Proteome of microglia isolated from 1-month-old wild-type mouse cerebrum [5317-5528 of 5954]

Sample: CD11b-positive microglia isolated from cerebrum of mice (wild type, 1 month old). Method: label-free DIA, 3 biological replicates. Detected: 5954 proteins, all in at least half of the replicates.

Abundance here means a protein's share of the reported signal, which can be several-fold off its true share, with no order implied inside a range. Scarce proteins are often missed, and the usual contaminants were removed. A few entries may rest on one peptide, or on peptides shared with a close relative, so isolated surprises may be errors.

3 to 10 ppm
Bile salt export pump (Abcb11) [Q9QY30]; ATP-binding cassette sub-family B member 6 (Abcb6) [Q9DC29]; ATP-binding cassette sub-family G member 1 (Abcg1) [Q64343]; Protein Abitram (Abitram) [Q80ZQ9]; Adenylate cyclase type 9 (Adcy9) [P51830]; Hydroxyacid-oxoacid transhydrogenase, mitochondrial (Adhfe1) [Q8R0N6]; Arf-GAP with GTPase, ANK repeat and PH domain-containing protein 2 (Agap2) [Q3UHD9]; A-kinase anchor protein 9 (Akap9) [Q70FJ1].
AKT-interacting protein (Aktip) [Q64362]; Mineralization regulator ANKH (Ankh) [Q9JHZ2]; Arfaptin-2 (Arfip2) [Q8K221]; Rho GTPase-activating protein 44 (Arhgap44) [Q5SSM3]; AT-rich interactive domain-containing protein 3A (Arid3a) [Q62431]; Neutral ceramidase (Asah2) [Q9JHE3]; Asparagine synthetase [glutamine-hydrolyzing] (Asns) [Q61024]; Beclin 1-associated autophagy-related key regulator (Atg14) [Q8CDJ3].
Cysteine protease ATG4C (Atg4c) [Q811C2]; ATP synthase mitochondrial F1 complex assembly factor 2 (Atpaf2) [Q91YY4]; Ataxin-2 (Atxn2) [O70305]; Galactosylgalactosylxylosylprotein 3-beta-glucuronosyltransferase 3 (B3gat3) [P58158]; BAR/IMD domain-containing adapter protein 2 (Baiap2) [Q8BKX1]; B-cell receptor-associated protein 29 (Bcap29) [Q61334]; Bone morphogenetic protein receptor type-2 (Bmpr2) [O35607]; Serine/threonine-protein kinase B-raf (Braf) [P28028].
N-acetylneuraminate (7)9-O-acetyltransferase (Casd1) [Q7TN73]; Caveolae-associated protein 3 (Cavin3) [Q91VJ2]; Coiled-coil domain-containing protein 7A (Ccdc7a) [Q9D541]; Cyclin-dependent kinase 13 (Cdk13) [Q69ZA1]; Cyclin-dependent kinase 2-associated protein 1 (Cdk2ap1) [O35207]; Cell cycle exit and neuronal differentiation protein 1 (Cend1) [Q9JKC6]; Centrosomal protein of 41 kDa (Cep41) [Q99NF3]; Chromogranin-A (Chga) [P26339].
Carbohydrate sulfotransferase 7 (Chst7) [Q9EP78]; Protein Churchill (Churc1) [Q6DG52]; Copine-5 (Cpne5) [Q8JZW4]; Alpha-crystallin B chain (Cryab) [P23927]; Chondroitin sulfate proteoglycan 5 (Cspg5) [Q71M36]; Cysteine and glycine-rich protein 2 (Csrp2) [P97314]; Catenin delta-2 (Ctnnd2) [O35927]; Leydig cell tumor 10 kDa protein homolog (D8Ertd738e) [Q8R1F0].
DDB1- and CUL4-associated factor 11 (Dcaf11) [Q91VU6]; DET1- and DDB1-associated protein 1 (Dda1) [Q9D9Z5]; Aromatic-L-amino-acid decarboxylase (Ddc) [O88533]; Polyprenol dehydrogenase (Dhrsx) [Q8VBZ0]; ATP-dependent RNA helicase DHX30 (Dhx30) [Q99PU8]; Putative ATP-dependent RNA helicase DHX57 (Dhx57) [Q6P5D3]; GTP-binding protein Di-Ras2 (Diras2) [Q5PR73]; DIS3-like exonuclease 1 (Dis3l) [Q8C0S1].
Disks large homolog 3 (Dlg3) [P70175]; DNA (cytosine-5)-methyltransferase 1 (Dnmt1) [P13864]; 2-(3-amino-3-carboxypropyl)histidine synthase subunit 2 (Dph2) [Q9CR25]; Dual serine/threonine and tyrosine protein kinase (Dstyk) [Q6XUX1]; Dual specificity protein phosphatase 12 (Dusp12) [Q9D0T2]; Decapping and exoribonuclease protein (Dxo) [O70348]; Cytoplasmic dynein 1 intermediate chain 1 (Dync1i1) [O88485]; Nondiscriminating glutamyl-tRNA synthetase EARS2, mitochondrial (Ears2) [Q9CXJ1].
Receptor-binding cancer antigen expressed on SiSo cells (Ebag9) [Q9D0V7]; EH domain-binding protein 1 (Ehbp1) [Q69ZW3]; EH domain-containing protein 3 (Ehd3) [Q9QXY6]; Probable RNA-binding protein EIF1AD (Eif1ad) [Q3THJ3]; Embigin (Emb) [P21995]; Endosome-associated-trafficking regulator 1 (Entr1) [A2AIW0]; Ectopic P granules protein 5 homolog (Epg5) [Q80TA9]; Epidermal growth factor receptor kinase substrate 8 (Eps8) [Q08509].
Acyl-CoA 6-desaturase (Fads2) [Q9Z0R9]; F-BAR and double SH3 domains protein 1 (Fchsd1) [Q6PFY1]; Fructosamine-3-kinase (Fn3k) [Q9ER35]; Focadhesin (Focad) [A2AKG8]; Protein furry homolog (Fry) [E9Q8I9]; Alpha-(1,6)-fucosyltransferase (Fut8) [Q9WTS2]; FXYD domain-containing ion transport regulator 6 (Fxyd6) [Q9D164]; Gamma-aminobutyric acid type B receptor subunit 1 (Gabbr1) [Q9WV18].
2-amino-3-ketobutyrate coenzyme A ligase, mitochondrial (Gcat) [O88986]; ADP-ribosylation factor-binding protein GGA2 (Gga2) [Q6P5E6]; Glucocorticoid modulatory element-binding protein 2 (Gmeb2) [P58929]; Guanine nucleotide-binding protein subunit beta-5 (Gnb5) [P62881]; Guanine nucleotide-binding protein G(I)/G(S)/G(O) subunit gamma-4 (Gng4) [P50153]; Golgi phosphoprotein 3-like (Golph3l) [Q8R088]; Glutathione S-transferase Mu 7 (Gstm7) [Q80W21]; General transcription factor IIE subunit 2 (Gtf2e2) [Q9D902].
General transcription factor 3C polypeptide 2 (Gtf3c2) [Q8BL74]; Hyaluronan and proteoglycan link protein 1 (Hapln1) [Q9QUP5]; Homer protein homolog 1 (Homer1) [Q9Z2Y3]; BLOC-2 complex member HPS6 (Hps6) [Q8BLY7]; Intercellular adhesion molecule 5 (Icam5) [Q60625]; Zinc finger protein Aiolos (Ikzf3) [O08900]; Inhibitor of growth protein 4 (Ing4) [Q8C0D7]; Integrator complex subunit 5 (Ints5) [Q8CHT3].
Importin-8 (Ipo8) [Q7TMY7]; Inositol 1,4,5-trisphosphate-gated calcium channel ITPR1 (Itpr1) [P11881]; Probable JmjC domain-containing histone demethylation protein 2C (Jmjd1c) [Q69ZK6]; KAT8 regulatory NSL complex subunit 3 (Kansl3) [A2RSY1]; Leucine-rich repeat LGI family member 3 (Lgi3) [Q8K406]; Lipoyl synthase, mitochondrial (Lias) [Q99M04]; Leucine-rich repeat-containing protein 75A (Lrrc75a) [Q7TSF4]; Volume-regulated anion channel subunit LRRC8A (Lrrc8a) [Q80WG5].
E3 ubiquitin-protein ligase LRSAM1 (Lrsam1) [Q80ZI6]; Cell growth-regulating nucleolar protein (Lyar) [Q08288]; Mitogen-activated protein kinase kinase kinase 4 (Map3k4) [O08648]; Myc-associated zinc finger protein (Maz) [P56671]; Germinal-center associated nuclear protein (Mcm3ap) [Q9WUU9]; DNA replication licensing factor MCM4 (Mcm4) [P49717]; Alpha-1,3-mannosyl-glycoprotein 4-beta-N-acetylglucosaminyltransferase A (Mgat4a) [Q812G0]; Methylated-DNA--protein-cysteine methyltransferase (Mgmt) [P26187].
Calcium uptake protein 2, mitochondrial (Micu2) [Q8CD10]; C-type mannose receptor 2 (Mrc2) [Q64449]; Large ribosomal subunit protein uL3m (Mrpl3) [Q99N95]; Large ribosomal subunit protein mL48 (Mrpl48) [Q8JZS9]; Large ribosomal subunit protein mL53 (Mrpl53) [Q9D1H8]; Small ribosomal subunit protein uS7m (Mrps7) [Q80X85]; Cytochrome c oxidase subunit 3 (mt-Co3) [P00416]; Microtubule cross-linking factor 3 (Mtcl3) [Q6NZL0].
Translation initiation factor IF-3, mitochondrial (Mtif3) [Q9CZD5]; 5-taurinomethyluridine-[tRNA] synthase subunit MTO1, mitochondrial (Mto1) [Q923Z3]; Microsomal triglyceride transfer protein large subunit (Mttp) [O08601]; Unconventional myosin-IXa (Myo9a) [Q8C170]; Neuron navigator 3 (Nav3) [Q80TN7]; Nuclear receptor coactivator 3 (Ncoa3) [O09000]; Nuclear receptor corepressor 2 (Ncor2) [Q9WU42]; Nuclear distribution protein nudE homolog 1 (Nde1) [Q9CZA6].
Protein NEDD1 (Nedd1) [P33215]; E3 ubiquitin-protein ligase NEDD4 (Nedd4) [P46935]; Neurofascin (Nfasc) [Q810U3]; Nucleolar protein 3 (Nol3) [Q9D1X0]; NAD(P)H dehydrogenase [quinone] 1 (Nqo1) [Q64669]; Nuclear receptor-binding factor 2 (Nrbf2) [Q8VCQ3]; Cytosolic 5'-nucleotidase 3A (Nt5c3a) [Q9D020]; NAD(P)H pyrophosphatase NUDT13, mitochondrial (Nudt13) [Q8JZU0].
Occludin (Ocln) [Q61146]; Noelin (Olfm1) [O88998]; OTU domain-containing protein 4 (Otud4) [B2RRE7]; PAN2-PAN3 deadenylation complex subunit Pan3 (Pan3) [Q640Q5]; Membrane progestin receptor alpha (Paqr7) [Q80ZE4]; Probable proline--tRNA ligase, mitochondrial (Pars2) [Q8CFI5]; Programmed cell death protein 1 (Pdcd1) [Q02242]; PDZ and LIM domain protein 2 (Pdlim2) [Q8R1G6].
[Pyruvate dehydrogenase [acetyl-transferring]]-phosphatase 1, mitochondrial (Pdp1) [Q3UV70]; 6-phosphofructo-2-kinase/fructose-2,6-bisphosphatase 2 (Pfkfb2) [P70265]; GPI ethanolamine phosphate transferase 1 (Pign) [Q9R1S3]; Phospholipase A and acyltransferase 3 (Plaat3) [Q8R3U1]; Plastin-1 (Pls1) [Q3V0K9]; DNA-directed RNA polymerase III subunit RPC3 (Polr3c) [Q9D483]; DNA-directed RNA polymerase III subunit RPC6 (Polr3f) [Q921X6]; cGMP-dependent protein kinase 1 (Prkg1) [P0C605].
PH and SEC7 domain-containing protein 3 (Psd3) [Q2PFD7]; Tyrosine-protein phosphatase non-receptor type 12 (Ptpn12) [P35831]; PWWP domain-containing protein 2A (Pwwp2a) [Q69Z61]; UPF0690 protein C1orf52 homolog (Q9CWU4); Ribokinase (Rbks) [Q8R1Q9]; Replication factor C subunit 2 (Rfc2) [Q9WUK4]; Regulator of G-protein signaling 14 (Rgs14) [P97492]; Regulator of G-protein signaling 22 (Rgs22) [G3UYX5].
Regulator of G-protein signaling 7 (Rgs7) [O54829]; RAD50-interacting protein 1 (Rint1) [Q8BZ36]; Regulator of microtubule dynamics protein 2 (Rmdn2) [Q8BSE0]; RING finger protein 141 (Rnf141) [Q99MB7]; E3 ubiquitin-protein ligase RNF170 (Rnf170) [Q8CBG9]; E3 ubiquitin-protein ligase RNF34 (Rnf34) [Q99KR6]; Ribonuclease P protein subunit p38 (Rpp38) [Q80UU2]; Ribosomal RNA processing protein 1 homolog B (Rrp1b) [Q91YK2].
Lysine-specific demethylase 9 (Rsbn1) [Q80T69]; Protein SCAI (Scai) [Q8C8N2]; Sodium channel regulatory subunit beta-1 (Scn1b) [P97952]; Vesicle-trafficking protein SEC22a (Sec22a) [Q8BH47]; Protein SERAC1 (Serac1) [Q3U213]; Serine hydrolase-like protein (Serhl) [Q9EPB5]; Vesicle transport protein SFT2B (Sft2d2) [Q8VD57]; NAD-dependent protein deacylase sirtuin-5, mitochondrial (Sirt5) [Q8K2C6].
SLAM family member 6 (Slamf6) [Q9ET39]; Solute carrier family 12 member 7 (Slc12a7) [Q9WVL3]; Mitochondrial adenyl nucleotide antiporter SLC25A25 (Slc25a25) [A2ASZ8]; Sodium- and chloride-dependent glycine transporter 1 (Slc6a9) [P28571]; Structural maintenance of chromosomes protein 4 (Smc4) [Q8CG47]; Guanine nucleotide exchange protein SMCR8 (Smcr8) [Q3UMB5]; Small integral membrane protein 14 (Smim14) [Q91VT8]; Spermine oxidase (Smox) [Q99K82].
Transcription factor Sp3 (Sp3) [O70494]; Testican-1 (Spock1) [Q62288]; Protein phosphatase Slingshot homolog 3 (Ssh3) [Q8K330]; Serine/threonine-protein kinase 17B (Stk17b) [Q8BG48]; STE20-related kinase adapter protein alpha (Strada) [Q3UUJ4]; Protein stum homolog (Stum) [Q0VBF8]; Sin3 histone deacetylase corepressor complex component SDS3 (Suds3) [Q8BR65]; SUN domain-containing protein 1 (Sun1) [Q9D666].
TBC1 domain family member 14 (Tbc1d14) [Q8CGA2]; Ribosome quality control complex subunit TCF25 (Tcf25) [Q8R3L2]; Transforming growth factor beta-1-induced transcript 1 protein (Tgfb1i1) [Q62219]; Trans-Golgi network integral membrane protein 1 (Tgoln1/Tgoln2) [Q62313]; Cytotoxic granule associated RNA binding protein TIA1 (Tia1) [P52912]; Metalloproteinase inhibitor 2 (Timp2) [P25785]; Toll-like receptor 6 (Tlr6) [Q9EPW9]; Tropomodulin-2 (Tmod2) [Q9JKK7].
TOM1-like protein 1 (Tom1l1) [Q923U0]; TNF receptor-associated factor 6 (Traf6) [P70196]; Activating signal cointegrator 1 (Trip4) [Q9QXN3]; Tuberin (Tsc2) [Q61037]; tRNA wybutosine-synthesizing protein 5 (Tyw5) [A2RSX7]; Ubiquitin-conjugating enzyme E2 J2 (Ube2j2) [Q6P073]; E3 ubiquitin-protein ligase UBR5 (Ubr5) [Q80TP3]; Putative E3 ubiquitin-protein ligase UBR7 (Ubr7) [Q8BU04].
Protein unc-13 homolog A (Unc13a) [Q4KUS2]; Protein unc-45 homolog A (Unc45a) [Q99KD5]; Vacuolar ATPase assembly protein VMA12 (Vma12) [Q5SYH2]; WD repeat-containing protein 47 (Wdr47) [Q8CGF6]; Z-DNA-binding protein 1 (Zbp1) [Q9QY24]; Zinc finger CCCH domain-containing protein 14 (Zc3h14) [Q8BJ05]; Protein zer-1 homolog (Zer1) [Q80ZJ6]; AN1-type zinc finger protein 3 (Zfand3) [Q497H0].
Zinc finger FYVE domain-containing protein 16 (Zfyve16) [Q80U44]; DBIRD complex subunit ZNF326 (Znf326) [O88291]; Cytoplasmic 60S subunit biogenesis factor ZNF622 (Znf622) [Q91VY9]; Zinc finger protein 691 (Znf691) [Q3TDE8].